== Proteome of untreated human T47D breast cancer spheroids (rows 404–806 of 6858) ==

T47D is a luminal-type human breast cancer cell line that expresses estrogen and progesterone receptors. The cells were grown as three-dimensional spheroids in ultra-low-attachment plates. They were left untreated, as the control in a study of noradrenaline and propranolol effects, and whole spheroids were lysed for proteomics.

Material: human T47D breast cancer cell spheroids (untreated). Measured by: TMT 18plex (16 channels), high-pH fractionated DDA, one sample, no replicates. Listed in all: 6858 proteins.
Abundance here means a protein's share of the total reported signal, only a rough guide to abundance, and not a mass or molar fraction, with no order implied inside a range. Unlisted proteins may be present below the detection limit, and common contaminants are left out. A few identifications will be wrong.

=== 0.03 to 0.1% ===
ATP-binding cassette sub-family E member 1 (ABCE1); ATP-binding cassette sub-family F member 3 (ABCF3); Very long-chain specific acyl-CoA dehydrogenase, mitochondrial (ACADVL); Acetyl-CoA acetyltransferase, mitochondrial (ACAT1); Apoptotic chromatin condensation inducer in the nucleus (ACIN1); Cytoplasmic aconitate hydratase (ACO1); Acyl-coenzyme A thioesterase 1 (ACOT1); Long-chain-fatty-acid--CoA ligase 1 (ACSL1); Fatty acid CoA ligase Acsl3 (ACSL3); Actin-related protein 3 (ACTR3); S-adenosylhomocysteine hydrolase-like protein 1 (AHCYL1); Protein AHNAK2 (AHNAK2); Apoptosis-inducing factor 1, mitochondrial (AIFM1); Adenylate kinase isoenzyme 1 (AK1); CD166 antigen (ALCAM); Alpha-aminoadipic semialdehyde dehydrogenase (ALDH7A1); Acidic leucine-rich nuclear phosphoprotein 32 family member A (ANP32A).
Annexin A4 (ANXA4); AP-1 complex subunit beta-1 (AP1B1); AP-1 complex subunit gamma-1 (AP1G1); AP-2 complex subunit beta (AP2B1); AP-3 complex subunit delta-1 (AP3D1); Adipocyte plasma membrane-associated protein (APMAP); Brefeldin A-inhibited guanine nucleotide-exchange protein 2 (ARFGEF2); Rho GTPase-activating protein 1 (ARHGAP1); Rho GDP-dissociation inhibitor 1 (ARHGDIA); ADP-ribosylation factor-like protein 8A (ARL8A); Actin-related protein 2/3 complex subunit 2 (ARPC2); Actin-related protein 2/3 complex subunit 3 (ARPC3); Asparagine synthetase [glutamine-hydrolyzing] (ASNS); Sodium/potassium-transporting ATPase subunit alpha-1 (ATP1A1); ATP synthase F(0) complex subunit j, mitochondrial (ATP5MJ); ATP synthase peripheral stalk subunit b, mitochondrial (ATP5PB); ATP synthase peripheral stalk subunit OSCP, mitochondrial (ATP5PO).
V-type proton ATPase catalytic subunit A (ATP6V1A); V-type proton ATPase subunit C 1 (ATP6V1C1); Ataxin-2-like protein (ATXN2L); Bcl-2-associated transcription factor 1 (BCLAF1); Flavin reductase (NADPH) (BLVRB); eIF5-mimic protein 1 (BZW2); Multifunctional protein CAD (CAD); Calmodulin-3 (CALM3); Calumenin (CALU); Calpain-1 catalytic subunit (CAPN1); Catalase (CAT); Chromobox protein homolog 5 (CBX5); Cell division cycle and apoptosis regulator protein 1 (CCAR1); Cadherin-1 (CDH1); Cyclin-dependent kinase 1 (CDK1); Cingulin (CGN); Charged multivesicular body protein 4b (CHMP4B).
Cysteine and histidine-rich domain-containing protein 1 (CHORDC1); Clathrin light chain B (CLTB); Clustered mitochondria protein homolog (CLUH); Catechol O-methyltransferase (COMT); Cytochrome c oxidase subunit 4 isoform 1, mitochondrial (COX4I1); Carboxypeptidase D (CPD); Carnitine O-palmitoyltransferase 2, mitochondrial (CPT2); Cellular retinoic acid-binding protein 1 (CRABP1); Cellular retinoic acid-binding protein 2 (CRABP2); C-terminal-binding protein 2 (CTBP2); Catenin delta-1 (CTNND1); Cullin-4B (CUL4B); Cullin-5 (CUL5); Cytochrome c (CYCS); Cytoplasmic FMR1-interacting protein 1 (CYFIP1); Aspartate--tRNA ligase, mitochondrial (DARS2); Dynactin subunit 1 (DCTN1).
Dolichyl-diphosphooligosaccharide--protein glycosyltransferase 48 kDa subunit (DDOST); Probable ATP-dependent RNA helicase DDX23 (DDX23); Probable ATP-dependent RNA helicase DDX46 (DDX46); Probable ATP-dependent RNA helicase DDX5 (DDX5); 7-dehydrocholesterol reductase (DHCR7); Dihydrolipoyllysine-residue acetyltransferase component of pyruvate dehydrogenase complex, mitochondrial (DLAT); Dihydrolipoyl dehydrogenase, mitochondrial (DLD); DnaJ homolog subfamily B member 11 (DNAJB11); DnaJ homolog subfamily C member 3 (DNAJC3); DnaJ homolog subfamily C member 8 (DNAJC8); Dynamin-1-like protein (DNM1L); Enoyl-CoA delta isomerase 2 (ECI2); 116 kDa U5 small nuclear ribonucleoprotein component (EFTUD2); EH domain-containing protein 1 (EHD1); Eukaryotic translation initiation factor 3 subunit B (EIF3B); Eukaryotic translation initiation factor 3 subunit F (EIF3F); Eukaryotic translation initiation factor 3 subunit L (EIF3L).
Eukaryotic translation initiation factor 4 gamma 2 (EIF4G2); Eukaryotic translation initiation factor 5B (EIF5B); Endosome/lysosome-associated apoptosis and autophagy regulator 1 (ELAPOR1); Protein enabled homolog (ENAH); Erlin-2 (ERLIN2); Endoplasmic reticulum resident protein 29 (ERP29); Electron transfer flavoprotein subunit alpha, mitochondrial (ETFA); Phenylalanine--tRNA ligase beta subunit (FARSB); Flap endonuclease 1 (FEN1); Peptidyl-prolyl cis-trans isomerase FKBP3 (FKBP3); Golgi-specific brefeldin A-resistance guanine nucleotide exchange factor 1 (GBF1); Gamma-glutamyl hydrolase (GGH); Golgi apparatus protein 1 (GLG1); GrpE protein homolog 1, mitochondrial (GRPEL1); Histone H1.5 (H1-5); Histone H3.3 (H3-3A); Histone H3.2 (H3C15).
Hepatoma-derived growth factor (HDGF); Huntingtin-interacting protein 1-related protein (HIP1R); Heterogeneous nuclear ribonucleoprotein A/B (HNRNPAB); Heterochromatin protein 1-binding protein 3 (HP1BP3); Heat shock protein 105 kDa (HSPH1); Cation-independent mannose-6-phosphate receptor (IGF2R); Importin-9 (IPO9); Inositol 1,4,5-trisphosphate-gated calcium channel ITPR3 (ITPR3); Isovaleryl-CoA dehydrogenase, mitochondrial (IVD); Kinesin-1 heavy chain (KIF5B); Cytosol aminopeptidase (LAP3); La-related protein 1 (LARP1); Protein ERGIC-53 (LMAN1); Leucyl-cystinyl aminopeptidase (LNPEP); Lon protease homolog, mitochondrial (LONP1); Leucine-rich repeat-containing protein 59 (LRRC59); Leucine-rich repeat flightless-interacting protein 1 (LRRFIP1).
Luc7-like protein 3 (LUC7L3); Microtubule-actin cross-linking factor 1, isoforms 1/2/3/4/5 (MACF1); Microtubule-associated protein RP/EB family member 1 (MAPRE1); Microtubule-associated protein tau (MAPT); Methionine--tRNA ligase, cytoplasmic (MARS1); Methylcrotonoyl-CoA carboxylase beta chain, mitochondrial (MCCC2); DNA replication licensing factor MCM3 (MCM3); Macrophage migration inhibitory factor (MIF); Proliferation marker protein Ki-67 (MKI67); Double-strand break repair protein MRE11 (MRE11); Cytochrome c oxidase subunit 2 (MT-CO2); Metastasis-associated protein MTA2 (MTA2); Unconventional myosin-Ic (MYO1C); Unconventional myosin-Id (MYO1D); Unconventional myosin-VI (MYO6); Nucleosome assembly protein 1-like 1 (NAP1L1); Asparagine--tRNA ligase, cytoplasmic (NARS1).
Nuclear autoantigenic sperm protein (NASP); RNA cytidine acetyltransferase (NAT10); NADH-ubiquinone oxidoreductase 75 kDa subunit, mitochondrial (NDUFS1); Protein NipSnap homolog 1 (NIPSNAP1); Nucleoside diphosphate kinase A (NME1); NSFL1 cofactor p47 (NSFL1C); RNA cytosine C(5)-methyltransferase NSUN2 (NSUN2); Nuclear pore membrane glycoprotein 210 (NUP210); Nuclear pore complex protein Nup93 (NUP93); Ornithine aminotransferase, mitochondrial (OAT); 2-oxoglutarate dehydrogenase complex component E1 (OGDH); Ubiquitin thioesterase OTUB1 (OTUB1); Polyadenylate-binding protein 4 (PABPC4); Protein kinase C and casein kinase substrate in neurons protein 3 (PACSIN3); Bifunctional phosphoribosylaminoimidazole carboxylase/phosphoribosylaminoimidazole succinocarboxamide synthetase (PAICS); Parkinson disease protein 7 (PARK7); 28 kDa heat- and acid-stable phosphoprotein (PDAP1).
Pyruvate dehydrogenase E1 component subunit alpha, somatic form, mitochondrial (PDHA1); Sister chromatid cohesion protein PDS5 homolog B (PDS5B); Phosphatidylethanolamine-binding protein 1 (PEBP1); ATP-dependent 6-phosphofructokinase, liver type (PFKL); Profilin-1 (PFN1); Phosphoglucomutase-1 (PGM1); Progesterone receptor (PGR); Prohibitin 1 (PHB1); Phosphatidylinositol-binding clathrin assembly protein (PICALM); Presequence protease, mitochondrial (PITRM1); Phosphomevalonate kinase (PMVK); Pinin (PNN); Purine nucleoside phosphorylase (PNP); Protein phosphatase methylesterase 1 (PPME1); Pre-mRNA-processing factor 40 homolog A (PRPF40A); Pre-mRNA-processing factor 6 (PRPF6); Proteasome subunit alpha type-1 (PSMA1).
Proteasome subunit alpha type-4 (PSMA4); Proteasome subunit alpha type-7 (PSMA7); Proteasome subunit beta type-7 (PSMB7); 26S proteasome regulatory subunit 6B (PSMC4); 26S proteasome regulatory subunit 10B (PSMC6); 26S proteasome non-ATPase regulatory subunit 11 (PSMD11); 26S proteasome non-ATPase regulatory subunit 13 (PSMD13); 26S proteasome non-ATPase regulatory subunit 3 (PSMD3); 26S proteasome non-ATPase regulatory subunit 5 (PSMD5); Proteasome activator complex subunit 1 (PSME1); Proteasome activator complex subunit 3 (PSME3); Paraspeckle component 1 (PSPC1); Serine/threonine-protein phosphatase 2A activator (PTPA); Poly(U)-binding-splicing factor PUF60 (PUF60); Ras-related protein Rab-13 (RAB13); Ras-related protein Rab-2A (RAB2A); Ras-related protein Rab-6A (RAB6A).
Ras-related protein Rab-7a (RAB7A); UV excision repair protein RAD23 homolog B (RAD23B); RNA-binding protein Raly (RALY); GTP-binding nuclear protein Ran (RAN); Ran-specific GTPase-activating protein (RANBP1); Ran GTPase-activating protein 1 (RANGAP1); Protein RCC2 (RCC2); Receptor expression-enhancing protein 5 (REEP5); Replication protein A 70 kDa DNA-binding subunit (RPA1); Large ribosomal subunit protein eL19 (RPL19); Large ribosomal subunit protein eL24 (RPL24); Large ribosomal subunit protein uL24 (RPL26); Large ribosomal subunit protein eL28 (RPL28); Large ribosomal subunit protein eL31 (RPL31); Large ribosomal subunit protein uL18 (RPL5); Large ribosomal subunit protein P2 (RPLP2); Dolichyl-diphosphooligosaccharide--protein glycosyltransferase subunit 2 (RPN2).
Small ribosomal subunit protein eS24 (RPS24); Small ribosomal subunit protein eS28 (RPS28); Small ribosomal subunit protein eS6 (RPS6); Small ribosomal subunit protein eS8 (RPS8); Small ribosomal subunit protein uS2 (RPSA); Ribosomal L1 domain-containing protein 1 (RSL1D1); RNA-splicing ligase RtcB homolog (RTCB); RuvB-like 1 (RUVBL1); RuvB-like 2 (RUVBL2); Phosphatidylinositol-3-phosphatase SAC1 (SACM1L); Scaffold attachment factor B1 (SAFB); Scaffold attachment factor B2 (SAFB2); Spliceosome associated factor 3, U4/U6 recycling protein (SART3); Sterol carrier protein 2 (SCP2); Succinate dehydrogenase [ubiquinone] flavoprotein subunit, mitochondrial (SDHA); Succinate dehydrogenase [ubiquinone] iron-sulfur subunit, mitochondrial (SDHB); Septin-7 (SEPTIN7).
Serpin H1 (SERPINH1); Splicing factor 3B subunit 3 (SF3B3); 14-3-3 protein sigma (SFN); S-phase kinase-associated protein 1 (SKP1); Mitochondrial 2-oxoglutarate/malate carrier protein (SLC25A11); Electrogenic aspartate/glutamate antiporter SLC25A13, mitochondrial (SLC25A13); SWI/SNF complex subunit SMARCC2 (SMARCC2); Structural maintenance of chromosomes protein 1A (SMC1A); Structural maintenance of chromosomes protein 4 (SMC4); Sorting nexin-6 (SNX6); Superoxide dismutase [Cu-Zn] (SOD1); Protein SON (SON); C-Jun-amino-terminal kinase-interacting protein 4 (SPAG9); Signal recognition particle 14 kDa protein (SRP14); Signal recognition particle subunit SRP68 (SRP68); Signal recognition particle receptor subunit alpha (SRPRA); Serine/arginine repetitive matrix protein 2 (SRRM2).
Serrate RNA effector molecule homolog (SRRT); Serine/arginine-rich splicing factor 2 (SRSF2); Serine/arginine-rich splicing factor 3 (SRSF3); Hsc70-interacting protein (ST13); Signal transducer and activator of transcription 1-alpha/beta (STAT1); Stathmin (STMN1); Succinate--CoA ligase [GDP-forming] subunit beta, mitochondrial (SUCLG2); Transcription elongation factor SPT6 (SUPT6H); Heterogeneous nuclear ribonucleoprotein Q (SYNCRIP); TAR DNA-binding protein 43 (TARDBP); Threonine--tRNA ligase 1, cytoplasmic (TARS1); Tubulin-specific chaperone A (TBCA); F-box-like/WD repeat-containing protein TBL1XR1 (TBL1XR1); Transcription elongation regulator 1 (TCERG1); Treacle protein (TCOF1); Thyroid hormone receptor-associated protein 3 (THRAP3); Tight junction protein 2 (TJP2).
Triokinase/FMN cyclase (TKFC); Lamina-associated polypeptide 2, isoform alpha (TMPO); Transportin-1 (TNPO1); DNA topoisomerase 2-beta (TOP2B); TP53-binding protein 1 (TP53BP1); Quinone oxidoreductase PIG3 (TP53I3); Tropomyosin alpha-1 chain (TPM1); Translationally-controlled tumor protein (TPT1); E3 ubiquitin/ISG15 ligase TRIM25 (TRIM25); Thyroid receptor-interacting protein 11 (TRIP11); Twinfilin-1 (TWF1); UDP-N-acetylhexosamine pyrophosphorylase-like protein 1 (UAP1L1); Ubiquitin-like modifier-activating enzyme 6 (UBA6); E3 ubiquitin-protein ligase UBR4 (UBR4); Nucleolar transcription factor 1 (UBTF); E3 UFM1-protein ligase 1 (UFL1); UDP-glucose:glycoprotein glucosyltransferase 1 (UGGT1).
Uridine 5'-monophosphate synthase (UMPS); Regulator of nonsense transcripts 1 (UPF1); Cytochrome b-c1 complex subunit 7 (UQCRB); General vesicular transport factor p115 (USO1); Ubiquitin carboxyl-terminal hydrolase 9X (USP9X); Vesicle-associated membrane protein-associated protein A (VAPA); Vesicle-associated membrane protein-associated protein B/C (VAPB); Non-selective voltage-gated ion channel VDAC3 (VDAC3); Vacuolar protein sorting-associated protein 35 (VPS35); WD repeat-containing protein 1 (WDR1); Tyrosine--tRNA ligase, cytoplasmic (YARS1); YLP motif-containing protein 1 (YLPM1); 14-3-3 protein beta/alpha (YWHAB).

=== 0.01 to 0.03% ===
ATP-binding cassette sub-family F member 1 (ABCF1); Activator of 90 kDa heat shock protein ATPase homolog 1 (AHSA1); Aldo-keto reductase family 1 member A1 (AKR1A1); AP-2 complex subunit mu (AP2M1); Acylamino-acid-releasing enzyme (APEH); Apoptosis inhibitor 5 (API5); ADP-ribosylation factor 1 (ARF1); ADP-ribosylation factor GTPase-activating protein 2 (ARFGAP2); ATPase family AAA domain-containing protein 3A (ATAD3A); ATP synthase peripheral stalk subunit d, mitochondrial (ATP5PD); Tyrosine-protein kinase BAZ1B (BAZ1B); Mitotic checkpoint protein BUB3 (BUB3); F-actin-capping protein subunit beta (CAPZB); Calpastatin (CAST); Carbonyl reductase [NADPH] 1 (CBR1).
Cell cycle and apoptosis regulator protein 2 (CCAR2); Cell division control protein 42 homolog (CDC42); Clathrin interactor 1 (CLINT1); Cytosolic non-specific dipeptidase (CNDP2); Coronin-1C (CORO1C); L-xylulose reductase (DCXR); 2-oxoadipate dehydrogenase complex component E1 (DHTKD1); Disks large homolog 1 (DLG1); Dihydrolipoyllysine-residue succinyltransferase component of 2-oxoglutarate dehydrogenase complex, mitochondrial (DLST); DnaJ homolog subfamily B member 1 (DNAJB1); DnaJ homolog subfamily C member 13 (DNAJC13); Cytoplasmic dynein 1 light intermediate chain 1 (DYNC1LI1); Elongation factor 1-beta (EEF1B2); Elongation factor 1-delta (EEF1D); Eukaryotic translation initiation factor 2A (EIF2A).
Translation initiation factor eIF2B subunit alpha (EIF2B1); ELAV-like protein 1 (ELAVL1); (Bos taurus) similar to alpha-2-macroglobulin isoform 1 (ENSEMBL:ENSBTAP00000024146); Eukaryotic peptide chain release factor subunit 1 (ETF1); FK506-binding protein 15 (FKBP15); Far upstream element-binding protein 3 (FUBP3); Lysosomal alpha-glucosidase (GAA); Polypeptide N-acetylgalactosaminyltransferase 2 (GALNT2); ATPase GET3 (GET3); Elongation factor G, mitochondrial (GFM1); Glycerol-3-phosphate dehydrogenase, mitochondrial (GPD2); Growth factor receptor-bound protein 2 (GRB2); 3-hydroxyisobutyrate dehydrogenase, mitochondrial (HIBADH); Heterogeneous nuclear ribonucleoprotein D-like (HNRNPDL); Very-long-chain 3-oxoacyl-CoA reductase (HSD17B12).
Heat shock 70 kDa protein 4L (HSPA4L); Insulin-degrading enzyme (IDE); Isocitrate dehydrogenase [NADP] cytoplasmic (IDH1); Importin-5 (IPO5); KH domain-containing, RNA-binding, signal transduction-associated protein 1 (KHDRBS1); Endoribonuclease LACTB2 (LACTB2); LIM and SH3 domain protein 1 (LASP1); Mitochondrial proton/calcium exchanger protein (LETM1); DNA ligase 3 (LIG3); Putative RNA-binding protein Luc7-like 2 (LUC7L2); Protein mago nashi homolog (MAGOH); Transport and Golgi organization protein 1 homolog (MIA3); Interferon-induced GTP-binding protein Mx1 (MX1); Neural cell adhesion molecule 2 (NCAM2); Nck-associated protein 1 (NCKAP1).
Protein Niban 2 (NIBAN2); Glycylpeptide N-tetradecanoyltransferase 1 (NMT1); Nucleolar protein 58 (NOP58); Nucleobindin-1 (NUCB1); Nuclear pore complex protein Nup133 (NUP133); Nuclear pore complex protein Nup98-Nup96 (NUP98); Protein OS-9 (OS9); Prolyl 4-hydroxylase subunit alpha-1 (P4HA1); Sister chromatid cohesion protein PDS5 homolog A (PDS5A); Pyridoxal-dependent decarboxylase domain-containing protein 1 (PDXDC1); ATP-dependent 6-phosphofructokinase, muscle type (PFKM); Phosphatidylinositol 5-phosphate 4-kinase type-2 gamma (PIP4K2C); Perilipin-3 (PLIN3); Protein phosphatase 1 regulatory subunit 12A (PPP1R12A); Serine/threonine-protein phosphatase 2A catalytic subunit beta isoform (PPP2CB).
Serine/threonine-protein phosphatase 5 (PPP5C); Protein PRRC2C (PRRC2C); 26S proteasome regulatory subunit 7 (PSMC2); Tyrosine-protein phosphatase non-receptor type 11 (PTPN11); Ras-related protein Rab-18 (RAB18); RNA-binding protein 12 (RBM12); RNA-binding protein 14 (RBM14); RNA-binding protein 25 (RBM25); ATP-dependent DNA helicase Q1 (RECQL); Regulator of microtubule dynamics protein 1 (RMDN1); RNA-binding protein RO60 (RO60); Large ribosomal subunit protein eL30 (RPL30); Large ribosomal subunit protein uL6 (RPL9); Small ribosomal subunit protein eS21 (RPS21); RRP12-like protein (RRP12).
SUMO-activating enzyme subunit 1 (SAE1); Histone deacetylase complex subunit SAP18 (SAP18); Small COPII coat GTPase SAR1A (SAR1A); Protein scribble homolog (SCRIB); N-terminal kinase-like protein (SCYL1); Septin-11 (SEPTIN11); Septin-2 (SEPTIN2); Splicing factor 3A subunit 1 (SF3A1); Sorting nexin-2 (SNX2); SPRY domain-containing protein 4 (SPRYD4); Signal recognition particle subunit SRP54 (SRP54); Signal recognition particle subunit SRP72 (SRP72); Serine/arginine-rich splicing factor 10 (SRSF10); Serine-threonine kinase receptor-associated protein (STRAP); Synapse-associated protein 1 (SYAP1).
Transcription factor A, mitochondrial (TFAM); Mitochondrial import inner membrane translocase subunit TIM44 (TIMM44); Transmembrane 9 superfamily member 4 (TM9SF4); Translation machinery-associated protein 7 (TMA7); Transformer-2 protein homolog beta (TRA2B); Zinc finger transcription factor Trps1 (TRPS1); Alpha-taxilin (TXLNA); Thioredoxin domain-containing protein 5 (TXNDC5); Ubiquitin-associated protein 2-like (UBAP2L); Ubiquitin-conjugating enzyme E2 N (UBE2N); UTP--glucose-1-phosphate uridylyltransferase (UGP2); Protein unc-45 homolog A (UNC45A); Serine/threonine-protein kinase WNK1 (WNK1).